Proteins co-purifying with eGFP-Atg8 from rapamycin-treated Saccharomyces cerevisiae carrying an Atg8-binding-deficient Ede1

Atg8 marks autophagosomal membranes and binds autophagy receptors through their Atg8-interacting motifs (AIMs). In this strain the endocytic protein Ede1 carries mutations in its AIMs, so it should no longer bind Atg8. Cells expressing GFP-tagged Atg8 were treated with rapamycin to induce autophagy, Atg8 was captured with an anti-GFP matrix, and the material was compared with an untagged strain.

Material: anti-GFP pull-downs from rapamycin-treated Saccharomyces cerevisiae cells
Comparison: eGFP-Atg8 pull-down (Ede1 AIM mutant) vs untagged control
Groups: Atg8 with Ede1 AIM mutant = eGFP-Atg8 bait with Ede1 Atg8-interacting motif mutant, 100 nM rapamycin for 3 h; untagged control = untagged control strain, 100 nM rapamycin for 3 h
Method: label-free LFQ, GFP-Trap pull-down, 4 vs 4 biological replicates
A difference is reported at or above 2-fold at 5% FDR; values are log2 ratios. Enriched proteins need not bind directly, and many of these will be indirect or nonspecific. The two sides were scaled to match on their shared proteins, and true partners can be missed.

Of 1435 proteins tested, 125 were enriched.

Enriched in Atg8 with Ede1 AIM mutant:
gene name,protein name,log2 ratio,q
LTV1,Protein LTV1,+11.0,3e-09
ATG8,Autophagy-related protein 8,+10.0,1e-07
HCR1,Eukaryotic translation initiation factor 3 subunit J,+8.4,2e-05
TUS1,Rho1 guanine nucleotide exchange factor TUS1,+6.1,2e-07
UTP20,U3 small nucleolar RNA-associated protein 20,+5.5,2e-05
ENP1,Essential nuclear protein 1,+5.3,3e-06
UTP21,U3 small nucleolar RNA-associated protein 21,+5.0,6e-07
FAF1,Protein FAF1,+5.0,3e-06
CEX1,Cytoplasmic export protein 1,+4.9,3e-07
PWP2,Periodic tryptophan protein 2,+4.9,0.0001
UTP30,Ribosome biogenesis protein UTP30,+4.8,5e-05
UTP4,U3 small nucleolar RNA-associated protein 4,+4.7,3e-06
RCL1,rRNA processing protein RCL1,+4.7,2e-05
SDA1,Protein SDA1,+4.7,1e-06
DIP2,U3 small nucleolar RNA-associated protein 12,+4.6,2e-07
GYP1,GTPase-activating protein GYP1,+4.5,2e-06
TSR1,Ribosome biogenesis protein TSR1,+4.3,1e-06
UTP6,U3 small nucleolar RNA-associated protein 6,+4.2,5e-07
PNO1,Pre-rRNA-processing protein PNO1,+4.0,0.0004
EMG1,Ribosomal RNA small subunit methyltransferase NEP1,+4.0,6e-07
SAS10,Something about silencing protein 10,+3.9,2e-08
FCF2,rRNA-processing protein FCF2,+3.8,3e-07
UTP15,U3 small nucleolar RNA-associated protein 15,+3.6,0.0003
RRP7,Ribosomal RNA-processing protein 7,+3.5,6e-05
ATG34,Autophagy-related protein 34,+3.3,0.001
RRP9,Ribosomal RNA-processing protein 9,+3.3,3e-07
POM152,Nucleoporin POM152,+3.3,0.0005
UTP9,U3 small nucleolar RNA-associated protein 9,+3.2,2e-06
SOF1,Protein SOF1,+3.2,3e-07
PHO4,Phosphate system positive regulatory protein PHO4,+3.1,0.0002
ROK1,ATP-dependent RNA helicase ROK1,+3.1,4e-06
NOP14,Nucleolar complex protein 14,+3.1,2e-05
NOC4,Nucleolar complex protein 4,+3.0,0.0001
UTP18,U3 small nucleolar RNA-associated protein 18,+3.0,5e-07
UTP10,U3 small nucleolar RNA-associated protein 10,+2.9,4e-07
IMP3,U3 small nucleolar ribonucleoprotein protein IMP3,+2.8,4e-06
UTP8,U3 small nucleolar RNA-associated protein 8,+2.7,5e-06
UTP13,U3 small nucleolar RNA-associated protein 13,+2.7,3e-07
UTP14,U3 small nucleolar RNA-associated protein 14,+2.6,2e-07
MPP10,U3 small nucleolar RNA-associated protein MPP10,+2.6,1e-07
TIF3,Eukaryotic translation initiation factor 4B,+2.6,2e-07
IMP4,U3 small nucleolar ribonucleoprotein protein IMP4,+2.5,1e-06
BMS1,Ribosome biogenesis protein BMS1,+2.5,3e-07
NAN1,NET1-associated nuclear protein 1,+2.5,7e-06
ENP2,Ribosome biogenesis protein ENP2,+2.5,6e-07
UTP5,U3 small nucleolar RNA-associated protein 5,+2.4,3e-05
YNL058C,Vacuolar membrane protein YNL058C,+2.4,3e-06
KRE33,RNA cytidine acetyltransferase,+2.2,1e-07
SLX9,Ribosome biogenesis protein SLX9,+2.2,2e-05
UTP7,U3 small nucleolar RNA-associated protein 7,+2.2,2e-07
SAE2,DNA endonuclease SAE2,+2.1,0.0009
UTP22,U3 small nucleolar RNA-associated protein 22,+2.1,8e-07
RIO1,Serine/threonine-protein kinase RIO1,+2.1,0.009
NOB1,20S-pre-rRNA D-site endonuclease NOB1,+2.0,0.003
APE1,Vacuolar aminopeptidase 1,+2.0,0.0004
GTS1,Protein GTS1,+2.0,8e-06
ABF2,"ARS-binding factor 2, mitochondrial",+2.0,0.002
ACF4,Assembly-complementing factor 4,+2.0,0.02
BFR2,Protein BFR2,+2.0,3e-07
ALA1,"Alanine--tRNA ligase, mitochondrial",+1.9,0.009
STE12,Protein STE12,+1.8,5e-06
RPS5,Small ribosomal subunit protein uS7,+1.8,0.0003
SWE1,Mitosis inhibitor protein kinase SWE1,+1.8,0.02
HXT3,Low-affinity glucose transporter HXT3,+1.8,0.01
RRP5,rRNA biogenesis protein RRP5,+1.7,6e-07
ATG1,Serine/threonine-protein kinase ATG1,+1.7,9e-06
ESC2,Protein ESC2,+1.7,0.0001
YGR283C,Putative methyltransferase YGR283C,+1.7,0.002
KRR1,KRR1 small subunit processome component,+1.6,2e-05
GET3,ATPase GET3,+1.6,0.004
NCL1,Multisite-specific tRNA:(cytosine-C(5))-methyltransferase,+1.6,0.0002
LCP5,U3 small nucleolar ribonucleoprotein protein LCP5,+1.6,0.0002
YGR126W,Uncharacterized protein YGR126W,+1.6,0.002
RIO2,Serine/threonine-protein kinase RIO2,+1.5,0.004
YTM1,Ribosome biogenesis protein YTM1,+1.5,0.002
YTA7,ATPase histone chaperone YTA7,+1.4,0.0004
MAK21,Ribosome biogenesis protein MAK21,+1.4,0.0002
ZRG8,Zinc-regulated protein 8,+1.4,2e-05
RRP12,Ribosomal RNA-processing protein 12,+1.4,2e-05
SNU13,13 kDa ribonucleoprotein-associated protein,+1.4,2e-05
RRP8,25S rRNA (adenine(645)-N(1))-methyltransferase,+1.4,0.002
ESC1,Silent chromatin protein ESC1,+1.4,1e-05
SEC9,Protein transport protein SEC9,+1.4,2e-05
DBP7,ATP-dependent RNA helicase DBP7,+1.3,0.004
SKG6,Protein SKG6,+1.3,8e-05
REH1,Cytoplasmic 60S subunit biogenesis factor REH1,+1.3,0.003
CIC1,Proteasome-interacting protein CIC1,+1.3,0.005
PTM1,Membrane protein PTM1,+1.3,0.01
AVO1,Target of rapamycin complex 2 subunit AVO1,+1.2,0.001
NOP15,Ribosome biogenesis protein 15,+1.2,0.0007
MRC1,Mediator of replication checkpoint protein 1,+1.2,0.003
MSN2,Zinc finger protein MSN2,+1.2,0.0003
HEH2,Inner nuclear membrane protein HEH2,+1.2,0.02
NOC2,Nucleolar complex protein 2,+1.2,0.002
GIN4,Serine/threonine-protein kinase GIN4,+1.2,0.0003
SMC1,Structural maintenance of chromosomes protein 1,+1.2,0.005
RLP24,Ribosome biogenesis protein RLP24,+1.2,0.009
NOP58,Nucleolar protein 58,+1.1,0.0007
DBP3,ATP-dependent RNA helicase DBP3,+1.1,0.0007
RPS25A/RPS25B,Small ribosomal subunit protein eS25A,+1.1,0.01
FUN12,Eukaryotic translation initiation factor 5B,+1.1,7e-05
SSF1/SSF2,Ribosome biogenesis protein SSF1,+1.1,0.0005
NOP8,60S ribosome subunit biogenesis protein NOP8,+1.1,0.002
NOP4,Nucleolar protein 4,+1.1,0.0007
CHC1,Clathrin heavy chain,+1.1,0.02
BYE1,Transcription factor BYE1,+1.0,0.01
RCM1,25S rRNA (cytosine(2278)-C(5))-methyltransferase,+1.0,0.01

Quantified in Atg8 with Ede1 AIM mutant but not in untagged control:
gene,name,replicates detected
AMS1,Alpha-mannosidase,4/4
BUD21,U3 small nucleolar RNA-associated protein 16,4/4
POM34,Nucleoporin POM34,4/4
NUP53,Nucleoporin NUP53,4/4
FCF1,rRNA-processing protein FCF1,4/4
BUD4,Bud site selection protein 4,4/4
ERG4,Delta(24(24(1)))-sterol reductase ERG4,4/4
BAT1,"Branched-chain-amino-acid aminotransferase, mitochondrial",4/4
YAP3,AP-1-like transcription factor YAP3,4/4
GIC2,GTPase-interacting component 2,4/4
APS1,AP-1 complex subunit sigma-1,4/4
STP2,Transcription factor STP2,4/4
DYS1,Deoxyhypusine synthase,4/4
YKE2,Prefoldin subunit 6,4/4
NUP159,Nucleoporin NUP159,4/4
ATG5,Autophagy protein 5,4/4
HEM4,Uroporphyrinogen-III synthase,4/4
XRS2,DNA repair protein XRS2,4/4

Apart from the bait, the enriched proteins are dominated by small-subunit processome and ribosome-biogenesis factors (Ltv1, Enp1, many UTP proteins, Pwp2, Rcl1, Tsr1), while the clathrin and endocytic coat proteins prominent with wild-type Ede1 are not among the top hits. The autophagy-related protein Atg34 is also enriched.